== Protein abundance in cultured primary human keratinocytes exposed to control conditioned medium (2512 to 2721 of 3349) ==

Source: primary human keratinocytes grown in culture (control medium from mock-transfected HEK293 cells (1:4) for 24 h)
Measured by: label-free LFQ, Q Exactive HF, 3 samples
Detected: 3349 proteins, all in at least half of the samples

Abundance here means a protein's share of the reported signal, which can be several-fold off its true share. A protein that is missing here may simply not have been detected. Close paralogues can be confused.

GSK3A; 39 ppm
SGPP1; 39 ppm
SORBS3; 39 ppm
GNL3; 39 ppm
YIF1B; 39 ppm
PUM1; 39 ppm
SUPV3L1; 39 ppm
NARS2; 39 ppm
MCM4; 39 ppm
DDI2; 39 ppm
ANKFY1; 39 ppm
TAOK3; 39 ppm
TRMT5; 39 ppm
PPP2R5E; 39 ppm
COMMD3; 39 ppm
MTX1; 39 ppm
ABCC1; 39 ppm
SPARC; 39 ppm
MGLL; 39 ppm
MIA2; 38 ppm
STX6; 38 ppm
AAMDC; 38 ppm
PTDSS1; 38 ppm
UFSP2; 38 ppm
IVL; 38 ppm
LRRFIP2; 38 ppm
QKI; 38 ppm
PELO; 38 ppm
ATP6AP1; 38 ppm
SMAP2; 38 ppm
DERPC; 38 ppm
VPS45; 38 ppm
SELENOS; 38 ppm
MAP1S; 38 ppm
USE1; 38 ppm
PRKAG1; 38 ppm
TCEAL3/TCEAL5/TCEAL6; 38 ppm
EXOSC7; 38 ppm
SUPT5H; 38 ppm
ARMCX3; 38 ppm
AIP; 38 ppm
GNPAT; 38 ppm
SLIT1; 38 ppm
RAD50; 38 ppm
PTPRE; 38 ppm
KRAS; 38 ppm
PTGS2; 38 ppm
SNW1; 37 ppm
GEMIN5; 37 ppm
MARCKSL1; 37 ppm
PLD3; 37 ppm
OSBPL9; 37 ppm
RFC2; 37 ppm
CPT2; 37 ppm
SHPK; 37 ppm
MARCHF5; 37 ppm
EIF2B5; 37 ppm
EIF2B4; 37 ppm
TP53I3; 37 ppm
MRPL3; 37 ppm
RABGAP1; 37 ppm
NAPRT; 37 ppm
MRE11; 37 ppm
DCBLD2; 37 ppm
RABL3; 37 ppm
MRPS33; 37 ppm
SIL1; 37 ppm
CALML5; 37 ppm
IPO11; 37 ppm
RGS10; 37 ppm
CNPY3; 37 ppm
PRKRA; 37 ppm
NAA35; 37 ppm
TMEM192; 37 ppm
RRAGC/RRAGD; 37 ppm
NOTCH1; 37 ppm
PHF6; 37 ppm
ATXN2L; 37 ppm
SHMT1; 37 ppm
TOM1; 37 ppm
RRP12; 37 ppm
RAB34; 37 ppm
LAMB1; 36 ppm
UQCC1; 36 ppm
MPZL1; 36 ppm
CSPG4; 36 ppm
MCAT; 36 ppm
PPP6R3; 36 ppm
LRATD2; 36 ppm
WASHC5; 36 ppm
P3H2; 36 ppm
CCDC90B; 36 ppm
MRPL37; 36 ppm
SRSF9; 36 ppm
SKIC2; 36 ppm
MRI1; 36 ppm
MRPS34; 36 ppm
COMMD6; 36 ppm
CCDC50; 36 ppm
WASHC4; 36 ppm
CHML; 36 ppm
PRKCI; 36 ppm
ELMO3; 36 ppm
RNMT; 36 ppm
GTPBP1; 36 ppm
PTDSS2; 36 ppm
FNTA; 36 ppm
NUMB; 36 ppm
HMGA2; 36 ppm
CLASP2; 36 ppm
LRRC40; 36 ppm
RPL22L1; 36 ppm
ERGIC2; 36 ppm
SMC2; 36 ppm
SMARCA5; 36 ppm
BPGM; 35 ppm
PRRC2C; 35 ppm
CBFB; 35 ppm
LZIC; 35 ppm
BACC1; 35 ppm
CTNNBIP1; 35 ppm
COMMD1; 35 ppm
SPRYD4; 35 ppm
APLP2; 35 ppm
ACSF2; 35 ppm
UCK2; 35 ppm
COPG2; 35 ppm
METAP2; 35 ppm
LSM12; 35 ppm
GRSF1; 35 ppm
OSTM1; 35 ppm
RPA3; 35 ppm
EEFSEC; 35 ppm
SLC12A4/SLC12A6; 35 ppm
PLEKHA1; 35 ppm
MRPL48; 35 ppm
EIF2AK2; 35 ppm
EXOSC9; 35 ppm
STXBP1; 35 ppm
TM7SF3; 35 ppm
EXOSC5; 35 ppm
PPIP5K2; 35 ppm
CLN5; 35 ppm
USP39; 35 ppm
EDC4; 35 ppm
CTNNBL1; 34 ppm
IWS1; 34 ppm
AKT1S1; 34 ppm
PLXNB2; 34 ppm
HDAC1; 34 ppm
RILPL1; 34 ppm
CYP2S1; 34 ppm
MRPL18; 34 ppm
WASL; 34 ppm
CHMP4A; 34 ppm
NR2C2AP; 34 ppm
ALDH6A1; 34 ppm
HSPA14; 34 ppm
TRIP12; 34 ppm
AAAS; 34 ppm
KCNH8; 34 ppm
PSMG3; 34 ppm
ARHGAP18; 34 ppm
PPWD1; 34 ppm
BICD2; 34 ppm
FAM50A; 34 ppm
CWC15; 34 ppm
RNF13; 34 ppm
SYMPK; 34 ppm
HDDC2; 34 ppm
MRPL4; 34 ppm
DOCK5; 34 ppm
TMEM214; 33 ppm
PPM1A; 33 ppm
LRRC8C; 33 ppm
IK; 33 ppm
SART3; 33 ppm
SMC4; 33 ppm
EIPR1; 33 ppm
YME1L1; 33 ppm
TFAM; 33 ppm
RRP1; 33 ppm
FN3KRP; 33 ppm
MRPL14; 33 ppm
GPN1; 33 ppm
SS18; 33 ppm
STX18; 33 ppm
PTTG1IP; 33 ppm
VWA5A; 33 ppm
VAMP7; 33 ppm
MKKS; 33 ppm
ACAP2; 33 ppm
MSRA; 33 ppm
TBCE; 33 ppm
NFKB2; 33 ppm
MRPL11; 33 ppm
RPRD1B; 33 ppm
NUP133; 33 ppm
COA4; 33 ppm
VPS25; 33 ppm
PITHD1; 33 ppm
CSTF1; 33 ppm
HOOK3; 33 ppm
ITCH; 33 ppm
STAT2; 33 ppm
DHX29; 33 ppm
RETREG3; 33 ppm
TAP1; 33 ppm
DDAH1; 33 ppm
POLR2A; 33 ppm